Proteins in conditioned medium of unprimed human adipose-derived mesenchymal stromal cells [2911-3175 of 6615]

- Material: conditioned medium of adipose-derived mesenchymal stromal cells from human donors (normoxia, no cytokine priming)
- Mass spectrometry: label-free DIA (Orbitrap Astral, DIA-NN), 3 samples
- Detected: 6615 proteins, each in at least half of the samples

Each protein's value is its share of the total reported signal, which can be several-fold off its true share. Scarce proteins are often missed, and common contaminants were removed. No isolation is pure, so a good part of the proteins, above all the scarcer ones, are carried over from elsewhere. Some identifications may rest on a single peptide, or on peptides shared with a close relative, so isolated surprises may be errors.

Rank	Symbol	Abundance (ppm)	Seen in
2911	TPRKB	9.7	3/3
2912	GOPC	9.7	3/3
2913	GTF2I	9.7	3/3
2914	GAR1	9.6	3/3
2915	CKB	9.6	3/3
2916	DNAJA2	9.6	3/3
2917	ECE1	9.6	3/3
2918	PRMT3	9.6	3/3
2919	ISOC1	9.6	3/3
2920	CCAR1	9.6	3/3
2921	TGFB1I1	9.6	3/3
2922	RBM14	9.6	3/3
2923	ARFGAP1	9.6	3/3
2924	LAMTOR1	9.5	3/3
2925	TBL1XR1	9.5	3/3
2926	NAPRT	9.5	3/3
2927	SHBG	9.5	3/3
2928	TNS1	9.5	3/3
2929	FAT4	9.5	3/3
2930	PALM2AKAP2	9.5	3/3
2931	GCDH	9.5	3/3
2932	STAT6	9.4	3/3
2933	PPP6R3	9.4	3/3
2934	NUP214	9.4	3/3
2935	ANKRD13A	9.4	3/3
2936	SMAD3	9.4	3/3
2937	TIMM50	9.4	2/3
2938	SNX17	9.4	3/3
2939	NUP205	9.4	3/3
2940	RARRES1	9.4	3/3
2941	TMEM126A	9.4	3/3
2942	VEGFD	9.4	2/3
2943	ESYT2	9.4	3/3
2944	ABHD10	9.4	3/3
2945	NHLRC2	9.4	3/3
2946	TCIRG1	9.4	3/3
2947	CORO2B	9.3	3/3
2948	SLC39A10	9.3	3/3
2949	LECT2	9.3	3/3
2950	WNK1	9.3	3/3
2951	CDCP1	9.3	2/3
2952	FNBP1	9.3	3/3
2953	C1orf50	9.3	2/3
2954	DRG2	9.3	3/3
2955	MRPS22	9.2	3/3
2956	PUS1	9.2	3/3
2957	SETD3	9.2	3/3
2958	PDCL3	9.2	3/3
2959	MRI1	9.2	2/3
2960	EHBP1L1	9.2	3/3
2961	CYB5R1	9.2	3/3
2962	RANBP9	9.2	3/3
2963	CDK11B	9.2	3/3
2964	GANC	9.2	3/3
2965	NT5DC1	9.2	3/3
2966	ACP2	9.1	3/3
2967	ATP6V1F	9.1	3/3
2968	HNRNPA0	9.1	3/3
2969	PDE12	9.1	3/3
2970	LMO7	9.1	3/3
2971	EPHA2	9.1	3/3
2972	NOLC1	9.1	3/3
2973	MIEN1	9.1	3/3
2974	CDK1	9.1	3/3
2975	FAM234A	9.1	3/3
2976	DST	9.1	3/3
2977	OLFM1	9.1	3/3
2978	CCDC43	9.1	3/3
2979	NOP16	9.1	3/3
2980	RABGGTB	9	3/3
2981	CHST12	9	3/3
2982	TRAPPC13	9	3/3
2983	NUDCD3	9	3/3
2984	CIAO2B	9	3/3
2985	CLSTN3	9	2/3
2986	RRM2B	9	2/3
2987	NIPSNAP3A	9	3/3
2988	PPP6C	8.9	3/3
2989	EPB41L1	8.9	3/3
2990	GALNT6	8.9	2/3
2991	NOC2L	8.9	3/3
2992	GSDME	8.9	3/3
2993	CYFIP2	8.9	3/3
2994	CDK5	8.9	3/3
2995	GNPAT	8.9	3/3
2996	MYD88	8.9	3/3
2997	MRPL22	8.9	3/3
2998	CAV2	8.8	3/3
2999	ADGRA2	8.8	2/3
3000	CERS2	8.8	3/3
3001	AASDHPPT	8.8	3/3
3002	SLIRP	8.8	3/3
3003	STK39	8.8	3/3
3004	TMCO1	8.8	3/3
3005	RPL7L1	8.8	3/3
3006	RBMXL1	8.8	3/3
3007	CHKB	8.8	3/3
3008	CCM2	8.8	3/3
3009	EXOSC10	8.8	3/3
3010	GTF2H2C/GTF2H2	8.8	2/3
3011	GMPR2	8.7	3/3
3012	RND3	8.7	3/3
3013	CMAS	8.7	3/3
3014	GALM	8.7	3/3
3015	SGCB	8.7	2/3
3016	CADM1	8.7	3/3
3017	DRAP1	8.7	2/3
3018	PAPOLA	8.7	3/3
3019	MRPL44	8.7	3/3
3020	SLC33A1	8.7	3/3
3021	C1QTNF6	8.7	3/3
3022	PELP1	8.7	3/3
3023	ENPP1	8.6	3/3
3024	NDUFV2	8.6	3/3
3025	F13B	8.6	3/3
3026	MMP16	8.6	3/3
3027	LY96	8.6	3/3
3028	GTF2A2	8.6	3/3
3029	METAP1	8.6	3/3
3030	LSG1	8.6	3/3
3031	SLC25A11	8.6	3/3
3032	RABL6	8.6	3/3
3033	NCAPD2	8.6	3/3
3034	ITGA4	8.6	3/3
3035	GTPBP1	8.6	3/3
3036	FKBP5	8.6	3/3
3037	SSR3	8.5	3/3
3038	CPT1A	8.5	3/3
3039	ANAPC10	8.5	2/3
3040	NDUFB9	8.5	3/3
3041	LIN9	8.5	2/3
3042	NDUFB1	8.5	3/3
3043	OPA1	8.5	3/3
3044	ELMO2	8.5	3/3
3045	SLC2A1	8.5	3/3
3046	UQCRH	8.5	3/3
3047	VAT1L	8.5	2/3
3048	CUL5	8.4	3/3
3049	ZC3H14	8.4	3/3
3050	SUPT5H	8.4	3/3
3051	ATP6V1D	8.4	3/3
3052	AFG2A	8.4	2/3
3053	AARSD1	8.4	3/3
3054	RBBP9	8.4	3/3
3055	SAA4	8.4	3/3
3056	PLXNA1	8.4	3/3
3057	RNF123	8.4	2/3
3058	DDX20	8.4	3/3
3059	FAHD2A	8.4	3/3
3060	SOAT1	8.4	3/3
3061	TBCC	8.4	3/3
3062	NEDD4	8.4	3/3
3063	ABRAXAS2	8.4	3/3
3064	RIN1	8.4	3/3
3065	AMDHD2	8.4	3/3
3066	HMGCL	8.4	3/3
3067	ABHD14A	8.3	2/3
3068	MPST	8.3	3/3
3069	DAPK3	8.3	3/3
3070	MYBBP1A	8.3	3/3
3071	OSBPL1A	8.3	3/3
3072	RDH11	8.3	3/3
3073	ARIH1	8.3	3/3
3074	GCLC	8.3	3/3
3075	ANTXR2	8.3	3/3
3076	GFM1	8.3	3/3
3077	ZBTB8OS	8.3	3/3
3078	TMEM87A	8.3	3/3
3079	NDUFA2	8.3	3/3
3080	NDUFS1	8.3	3/3
3081	ITPR2	8.2	3/3
3082	MEDAG	8.2	3/3
3083	DDX39A	8.2	3/3
3084	GNG5	8.2	3/3
3085	U2SURP	8.2	3/3
3086	NDUFV1	8.2	3/3
3087	MRPL20	8.2	3/3
3088	DNAJC7	8.1	3/3
3089	EFL1	8.1	3/3
3090	DCXR	8.1	3/3
3091	DENND10	8.1	2/3
3092	VAMP5	8.1	3/3
3093	SPRYD4	8.1	3/3
3094	H1-2	8.1	2/3
3095	ACADSB	8.1	3/3
3096	NOP10	8.1	3/3
3097	BRCC3	8.1	3/3
3098	TOMM6	8.1	3/3
3099	CRYZL1	8.1	3/3
3100	TRIM21	8.1	3/3
3101	SCCPDH	8.1	3/3
3102	LGI2	8	2/3
3103	FURIN	8	2/3
3104	EXOSC5	8	3/3
3105	WDR12	8	3/3
3106	LRRC32	8	3/3
3107	CLPX	8	3/3
3108	CSNK2A2	8	3/3
3109	MRPL15	8	3/3
3110	RAB8B	8	3/3
3111	EPN2	7.9	2/3
3112	GYS1	7.9	3/3
3113	MOV10	7.9	3/3
3114	S100A1	7.9	3/3
3115	COASY	7.9	3/3
3116	NECAP2	7.9	3/3
3117	IVD	7.9	3/3
3118	MRPL38	7.9	3/3
3119	IDS	7.9	3/3
3120	EXOSC4	7.9	2/3
3121	WDR48	7.9	3/3
3122	SLC25A4	7.9	3/3
3123	SUPT6H	7.9	3/3
3124	FCGRT	7.9	2/3
3125	NPEPL1	7.9	3/3
3126	NHERF1	7.8	3/3
3127	COMMD10	7.8	3/3
3128	CAMK2G	7.8	3/3
3129	TRIP12	7.8	3/3
3130	ALG13	7.8	2/3
3131	MINDY3	7.8	3/3
3132	ACSL3	7.8	3/3
3133	ALDH2	7.8	3/3
3134	BPGM	7.8	3/3
3135	TNFRSF10B	7.8	3/3
3136	CELF1	7.8	3/3
3137	SUN2	7.8	3/3
3138	PBXIP1	7.8	3/3
3139	ENDOD1	7.8	3/3
3140	NXN	7.8	3/3
3141	NECTIN1	7.8	3/3
3142	ROCK1	7.8	3/3
3143	ACADM	7.8	3/3
3144	PDS5B	7.8	3/3
3145	AP3S1	7.8	3/3
3146	REEP5	7.7	3/3
3147	SEL1L	7.7	3/3
3148	MGLL	7.7	3/3
3149	GCNT1	7.7	3/3
3150	PHF5A	7.7	3/3
3151	B4GALT2	7.7	3/3
3152	PKN2	7.7	3/3
3153	FAF1	7.7	3/3
3154	COG7	7.7	3/3
3155	PTPN12	7.7	3/3
3156	MARCKSL1	7.7	3/3
3157	SKIC3	7.7	3/3
3158	PGAM5	7.7	3/3
3159	NF2	7.7	3/3
3160	NDUFS6	7.7	3/3
3161	ELOA	7.6	2/3
3162	IFIT5	7.6	3/3
3163	EFNB3	7.6	2/3
3164	WBP2	7.6	3/3
3165	ENY2	7.6	3/3
3166	MRPL21	7.6	3/3
3167	SAMHD1	7.6	3/3
3168	PDHA1	7.6	3/3
3169	YAP1	7.6	3/3
3170	OGA	7.6	3/3
3171	GSTT1	7.6	2/3
3172	MRPS17	7.6	3/3
3173	ARGLU1	7.6	2/3
3174	MOB3A	7.5	2/3
3175	MTHFD2	7.5	3/3